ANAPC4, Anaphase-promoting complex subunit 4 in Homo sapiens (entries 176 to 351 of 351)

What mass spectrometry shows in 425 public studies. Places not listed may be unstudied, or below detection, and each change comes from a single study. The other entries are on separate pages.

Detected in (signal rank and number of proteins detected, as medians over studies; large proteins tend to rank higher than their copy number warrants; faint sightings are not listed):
MIA PaCa-2 cells: no. 3900 of 6500 (6 studies, 810 to 4200)
THP-1 macrophages (Homo sapiens with Vaccinia virus): no. 4200 of 7200 (1 study)
pelvis bone marrow: no. 3600 of 5500 (1 study)
tumor pericytes: no. 3700 of 5600 (1 study)
brain microvascular endothelial cells: no. 3600 of 5300 (3 studies, 3300 to 4800)
Huh7 cells: no. 4400 of 7900 (6 studies, 3300 to 5300)
gingival fibroblasts (Homo sapiens with Human alphaherpesvirus 1): no. 3600 of 5200 (1 study)
NB4 cells: no. 3800 of 6000 (1 study)
cerebral organoids: no. 4100 of 6800 (3 studies, 1400 to 4400)
NCI-H2030 cells: no. 3900 of 6200 (1 study)
JeKo-1 cells: no. 3700 of 5500 (1 study)
granulosa cells: no. 3800 of 5700 (1 study)
umbilical vein endothelial cells: no. 4000 of 6500 (1 study)
T-ALL cells: no. 4300 of 7500 (1 study)
GAMG cells: no. 4200 of 7000 (2 studies, 3800 to 4500)
SK-MEL-147 cells: no. 4500 of 8000 (1 study)
differentiated neural progenitor cells: no. 3900 of 5900 (1 study)
Merkel cell carcinoma xenograft tumor (Homo sapiens with Mus musculus): no. 5200 of 11000 (1 study)
placenta barrier model: no. 4200 of 7000 (1 study)
iPSC-derived cardiac cells: no. 4200 of 6800 (1 study)
OVCAR-8 cells: no. 4000 of 6300 (2 studies)
SK-MEL-28 cells: no. 5200 of 11000 (1 study)
HUVEC: no. 4400 of 7500 (4 studies, 2800 to 5100)
NALM-6 cells: no. 4600 of 8100 (1 study)
Kasumi-1 cells: no. 3900 of 5900 (1 study)
Mono-Mac-6 cells: no. 3900 of 6000 (1 study)
iPSC-derived astrocytes: no. 4200 of 6900 (3 studies, 3400 to 4300)
THP-1 macrophages: no. 3800 of 5600 (3 studies, 3100 to 4300)
SNU-C5 cells (Homo sapiens with Escherichia coli): no. 4900 of 9100 (1 study)
A549 cells (Homo sapiens with Influenza B virus): no. 3700 of 5300 (1 study)
K029A cells: no. 4000 of 6300 (1 study)
JHOC-5 cells: no. 4200 of 6900 (2 studies, 3200 to 5300)
hepatic stellate cells: no. 4100 of 6400 (1 study)
hESC-derived organoids: no. 4300 of 7200 (1 study)
Ewing sarcoma xenograft tumors (Homo sapiens with Mus musculus): no. 3800 of 5600 (1 study)
QBI-293 cells: no. 4300 of 7000 (1 study)
PLB-985 cells: no. 4000 of 5900 (1 study)
NCI-H1975 cells: no. 4600 of 7900 (1 study)
ARPE-19 cells: no. 4700 of 8300 (1 study)
thoracic aorta: no. 4300 of 6800 (1 study)
organotypic epidermis: no. 4200 of 6700 (1 study)
KYSE-270 cells: no. 4700 of 8300 (1 study)
cancer cell lines: no. 4200 of 6600 (1 study)
BLM cells: no. 4500 of 7700 (1 study)
foreskin fibroblasts: no. 4400 of 7200 (1 study)
kidney tubular epithelial cells: no. 5000 of 9200 (1 study)
colorectal tumor: no. 4700 of 8000 (2 studies, 3800 to 5500)
BT-549 cells: no. 4500 of 7500 (1 study)
ML-2 cells: no. 4000 of 5800 (1 study)
SU.86.86 cells: no. 4700 of 7900 (1 study)
HEL92.1.7 cells: no. 4000 of 5800 (1 study)
SIG-M5 cells: no. 4000 of 5800 (1 study)
HFFF-TERT fibroblasts (Homo sapiens with Vaccinia virus): no. 4400 of 6900 (2 studies, 3500 to 5200)
NCI-H292 cells: no. 4100 of 6000 (1 study)
bone marrow mesenchymal stromal cells: no. 4000 of 5800 (1 study)
SNU-C5 cells: no. 4700 of 8000 (1 study)
SK-MEL-2 cells: no. 4300 of 6600 (1 study)
HFFF-TERT fibroblasts: no. 4400 of 6900 (2 studies, 3500 to 5200)
synovial fibroblasts: no. 4100 of 6000 (1 study)
MOLT-4 cells: no. 4200 of 6100 (1 study)
EOL-1 cells: no. 4100 of 5900 (1 study)
exocrine pancreas: no. 4400 of 6700 (1 study)
SW620 cells: no. 4400 of 6800 (3 studies, 2500 to 4500)
HPAC cells: no. 4200 of 6100 (1 study)
KM12C cells: no. 4400 of 6800 (1 study)
SaOS-2 cells: no. 4500 of 7000 (1 study)
Ewing sarcoma cells: no. 4600 of 7300 (1 study)
A549-hACE2 cells (Homo sapiens with Severe acute respiratory syndrome coronavirus 2): no. 4400 of 6700 (1 study)
liver metastasis: no. 4500 of 7000 (1 study)
mobilized peripheral blood CD34+ cells: no. 4900 of 8300 (1 study)
liver sinusoidal endothelial cells: no. 4500 of 6800 (1 study)
OCI-AML2 cells: no. 4200 of 6100 (1 study)
brain: no. 4300 of 6300 (1 study)
induced neurons: no. 4800 of 7600 (3 studies, 3000 to 5000)
medulloblastoma: no. 4900 of 8200 (1 study)
mammary xenograft tumor (Homo sapiens with Mus musculus): no. 4900 of 8100 (1 study)
glioblastoma cells: no. 5100 of 8700 (2 studies, 4200 to 6000)
LP-1 cells: no. 5000 of 8100 (1 study)
SEM cells: no. 5000 of 8100 (1 study)
medulloblastoma tumor: no. 5000 of 8300 (1 study)
cancer-associated fibroblasts: no. 4400 of 6400 (1 study)
CD34+ hematopoietic stem/progenitor cells: no. 4600 of 7000 (1 study)
SW1990 cells: no. 4600 of 7000 (1 study)
A549-hACE2 cells: no. 4500 of 6700 (1 study)
microglia: no. 4700 of 7200 (1 study)
ovarian tumor: no. 5000 of 8100 (2 studies, 4700 to 5400)
COR-L24 cells: no. 5100 of 8500 (1 study)
1BR3-hTERT cells: no. 4800 of 7400 (1 study)
aortic endothelial cells: no. 5200 of 8600 (1 study)
leukemic stem/progenitor cells: no. 5000 of 7800 (1 study)
Calu-3 cells (Homo sapiens with Severe acute respiratory syndrome coronavirus 2): no. 4900 of 7500 (2 studies, 4800 to 5000)
N/TERT-1 keratinocytes: no. 4700 of 6900 (1 study)
AsPC-1 cells: no. 4700 of 6700 (1 study)
LPS141 cells: no. 5200 of 8200 (1 study)
cardiac endothelial cells: no. 5300 of 8400 (1 study)
pancreatic tumor: no. 5100 of 7600 (1 study)
WM239A cells: no. 4900 of 7200 (1 study)
prostate cancer organoids: no. 5000 of 7100 (1 study)
brain endothelial cells: no. 5400 of 8500 (1 study)
OPM-2 cells: no. 5300 of 8100 (1 study)
liver endothelial cells: no. 5700 of 8400 (1 study)
lung endothelial cells: no. 5700 of 8500 (1 study)
iPSC-derived neural cells: no. 5700 of 8300 (1 study)
kidney endothelial cells: no. 5800 of 8500 (1 study)
lung: no. 6400 of 9800 (2 studies, 5600 to 7300)

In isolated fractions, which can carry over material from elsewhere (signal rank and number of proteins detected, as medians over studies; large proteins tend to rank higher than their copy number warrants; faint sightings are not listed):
HEK293 cells, chromatin: no. 700 of 4500 (1 study)
Huh7 cells, nucleus: no. 1000 of 4200 (1 study)
brain white matter, myelin: no. 1300 of 4600 (1 study)

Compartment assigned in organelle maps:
nucleus: U2OS cells, NCI-H727 cells, HEK293 cells, iNeurons
cytosol, including cytoskeleton (UniProt gives nucleus): HCC827 cells, NCI-H322 cells
cytosol (UniProt gives nucleus): NCI-H1975 cells, NCI-H2009 cells

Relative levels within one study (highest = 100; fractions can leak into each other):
K562 cells 100, NCI-H2030 cells 83, A431 cells 82, SK-MEL-2 cells 81, down to LPS141 cells 47
fractions of neural stem cells: nucleus 100, whole 42, cytosol 30
fractions of MDA-MB-231 cells: small extracellular vesicles 100, large extracellular vesicles 65, blebbisomes 49, motile vesicles 26

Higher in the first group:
primary B cells isolated from human peripheral blood and cultured; EBV infection (4 days) vs uninfected: 1.3-fold (n=3)
primary B cells isolated from human peripheral blood and cultured; EBV infection (7 days) vs uninfected: 1.4-fold (n=3)
surgically resected breast tissue from patients with triple-negative breast cancer; triple-negative breast tumor vs matched adjacent non-tumor tissue: 1.5-fold (n=9)
human FreeStyle 293-F (HEK293) suspension cells; AAV5 triple transfection (72 h) vs mock transfection: 2.1-fold (n=3)
human HEK293T cells; MG132 vs DMSO in cysteine-free medium: 2.3-fold (n=4)
H9 human embryonic stem cells differentiating into induced neurons by NGN2 induction; day 1 vs day 0 of neuronal differentiation: 1.4-fold (n=2)
human induced pluripotent stem cells 201B7 vs human dermal fibroblasts HDF1388 in culture; iPSC 201B7 vs parental dermal fibroblasts: 1.5-fold (n=3)
human ReNcell neural stem cells differentiated into neurons; day 18 vs day 0 of neuronal induction, 3D culture: 1.4-fold (n=2)
human THP-1 cells; Semliki Forest virus infection vs mock: 1.6-fold (n=4)

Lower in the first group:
human A1847 ovarian cancer cells; thalidomide-degrader-resistant vs parental: quantified only in parental (n=4)
10-week cortical organoids differentiated from human induced pluripotent stem cells vs human induced pluripotent stem cells (UCLiOO017-A-1 line); cortical organoids (IDMA medium) vs undifferentiated iPSCs: 5.5-fold (n=3)
10-week cortical organoids differentiated from human induced pluripotent stem cells vs human induced pluripotent stem cells (UCLiOO017-A-1 line); cortical organoids (BrainPhys medium) vs undifferentiated iPSCs: 3.3-fold (n=3)
FACS-sorted erythroid cells from in vitro differentiation of human CD34+ hematopoietic stem and progenitor cells; polychromatophilic stage vs late basophilic stage: 1.6-fold (n=4)
human HCT116 cells; indisulam (24 h) vs DMSO: 1.7-fold (n=6)
mitoplasts from human HEK293 cells; ATPAF1, ATPAF2 and FMC1 triple knockout vs wild type: 1.8-fold (n=2)
human HEK293T cells; chronic heat stress 39 °C for 4 days vs 37 °C, Hsp90α knockout: 1.7-fold (n=3)
human HEK293T cells; chronic heat stress 39 °C for 4 days vs 37 °C, Hsp90β knockout: 1.6-fold (n=3)
proliferative early-passage human IMR90 lung fibroblasts; DMAG-17 (3 days) vs untreated: 1.9-fold (n=3)
induced hepatocytes differentiated from human iPSCs in culture vs human induced pluripotent stem cells; induced hepatocytes vs iPSCs, both control: 3.1-fold (n=5)
human hiPSC-derived Ngn2-induced neurons vs human hiPSCs; Ngn2-induced neurons (18 days) vs hiPSCs: 2.4-fold (n=2)
human iPSC-derived cardiomyocytes; day 60 vs day 5 of maturation, wild type: 3.1-fold (n=3)
human iPSC-derived endothelial cells vs human induced pluripotent stem cells; iPSC-derived endothelial cells (day 21) vs undifferentiated iPSCs: 2.2-fold (n=3)
human induced pluripotent stem cells differentiated into keratinocytes in culture; day 17 of differentiation vs day 0: 1.9-fold (n=5)
human KOLF2.1J iPSCs differentiated into neurons in culture; day 7 of neuronal differentiation vs undifferentiated iPSCs: 1.8-fold (n=5)
human KOLF2.1J iPSCs differentiated into neurons in culture; day 10 of neuronal differentiation vs undifferentiated iPSCs: 1.9-fold (n=5)
human KOLF2.1J iPSCs differentiated into neurons in culture; day 14 of neuronal differentiation vs undifferentiated iPSCs: 1.6-fold (n=5)
human KOLF2.1J iPSCs differentiated into neurons in culture; day 21 of neuronal differentiation vs undifferentiated iPSCs: 1.9-fold (n=5)
human KOLF2.1J iPSCs differentiated into neurons in culture; day 28 of neuronal differentiation vs undifferentiated iPSCs: 2.1-fold (n=5)
human Ff-I01 iPSCs differentiated into hepatocyte-like cells in 2D culture; day 4 of differentiation vs day 0 iPSCs: 1.4-fold (n=2)
human Ff-I01 iPSCs differentiated into hepatocyte-like cells in 2D culture; day 7 of differentiation vs day 0 iPSCs: 1.7-fold (n=3)
human Ff-I01 iPSCs differentiated into hepatocyte-like cells in 2D culture; day 9 of differentiation vs day 0 iPSCs: 1.7-fold (n=3)
human Ff-I01 iPSCs differentiated into hepatocyte-like cells in 2D culture; day 11 of differentiation vs day 0 iPSCs: 1.9-fold (n=3); this study has 3 more such comparisons
human K562 cells with SNORD91A gene inactivated; PMA vs untreated, in SNORD91A-inactivated cells: 1.5-fold (n=4)
human LNCaP cells grown in charcoal-stripped serum medium; 10 nM R1881 vs ethanol vehicle: 1.6-fold (n=3)
human LUHMES cells differentiated towards neurons in culture; day 15 of differentiation vs day 0, wild type: 1.8-fold (n=3)
human MO3.13 oligodendroglial cell line; PMA vs untreated: 1.6-fold (n=3)
human SH-SY5Y neuroblastoma cells; differentiated vs undifferentiated, wild type: 2.3-fold (n=3)
human WI-38 fibroblast cells; aging vs control: 1.6-fold

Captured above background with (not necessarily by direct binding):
streptavidin pull-downs of BN2-labeled proteins from human cells with doxycycline-inducible APEX2-ILK; APEX2-ILK induced vs not induced: 2.1-fold (n=3)
anti-IGF2BP3 or control IgG immunoprecipitates from human HCT116 cells; anti-IGF2BP3 pull-down with RNase wash vs control IgG, DMSO vehicle: 28-fold (n=3)
Strep-Tactin pull-downs from human HEK293T cell lysate; H1.2 pull-down vs empty beads: 260-fold (n=3)
Strep-tag pull-downs from human HEK293T cell lysate with recombinant H1.2 bait vs Strep-tag pull-downs from human HEK293T cell lysate with no bait protein; H1.2 pull-down vs beads only: quantified only in H1.2 wild-type (n=3)
streptavidin pull-downs from human HEK293T (Flp-In T-REx 293) cells with tetracycline-induced expression of the biotin ligase BirA*, grown with biotin; PSMA4-BirA* pull-down vs BirA* alone: 2.5-fold (n=4)
streptavidin pull-downs from human HEK293T (Flp-In T-REx 293) cells with tetracycline-induced expression of the biotin ligase BirA*, grown with biotin; PSMC2-BirA* pull-down vs BirA* alone: 4.7-fold (n=4)
anti-IgG, anti-CXXC1 and anti-SETD1 immunoprecipitations from human multiple myeloma cells; CXXC1 pull-down vs IgG control: quantified only in CXXC1 IP (n=4)
immunoprecipitates from human U2OS cells; anti-SUMO2/3 IP vs control IgG IP, in wild-type cells: quantified only in WT SUMO2/3 IP (n=3)
immunoprecipitates from human U2OS cells; anti-SUMO2/3 IP vs control IgG IP, in SENP3 knockout cells: quantified only in KO SUMO2/3 IP (n=3)
anti-RPA70 immunoprecipitates from FACS-sorted G1-phase human U-2 OS FUCCI cells vs anti-IgG control immunoprecipitates from FACS-sorted G1-phase human U-2 OS FUCCI cells; RPA70 pull-down vs IgG control: quantified only in RPA70 IP (n=4)

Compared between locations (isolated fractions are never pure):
Homo sapiens CD4+ T cells; nucleus vs cytosol, resting cells: 1.7-fold higher (n=3)
Homo sapiens; fibroblasts vs iPSCs: 1.5-fold lower (n=3)
Homo sapiens foreskin fibroblasts; nuclear vs cytoplasmic fraction, mock-infected: 4.8-fold higher (n=3)
Homo sapiens; HUVECs vs iPSCs: 2-fold lower (n=3)
extracellular vesicles from human MDA-MB-231 breast cancer cells; MoVes vs small EVs: 3.5-fold lower (n=3)
human neural stem cells; nucleus vs whole cell input: 2.1-fold higher (n=4)
human neural stem cells; nucleus vs cytosol: 2.8-fold higher (n=4)
Homo sapiens; RKO cells vs iPSCs: 1.9-fold higher (n=3)

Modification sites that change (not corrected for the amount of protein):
S777 phosphorylation (Q9UJX5): washed blood platelets from healthy adult volunteers; CRP-XL (10 µg/ml, 5 min) vs resting: 1.3-fold lower (n=5)
S777 phosphorylation (Q9UJX5): differentiated human SGBS adipocytes at day 12; 2 µM rosiglitazone vs solvent control: 4.7-fold higher (n=4)
S779 phosphorylation (Q9UJX5): human Jurkat T cells; activation for 6 h vs unstimulated: 1.7-fold lower (n=3)
S779 phosphorylation (Q9UJX5): human Jurkat T cells; activation for 18 h vs unstimulated: 2-fold higher (n=3)
S779 phosphorylation (Q9UJX5): human OVCAR5 ovarian cancer cells; cisplatin for 24 h vs untreated, V5-CT45 cells: 1.7-fold higher (n=4)
S779 phosphorylation (Q9UJX5): human pluripotent stem cells differentiating into cerebral organoids; 8 days vs 0 min of differentiation: 1.3-fold lower (n=4)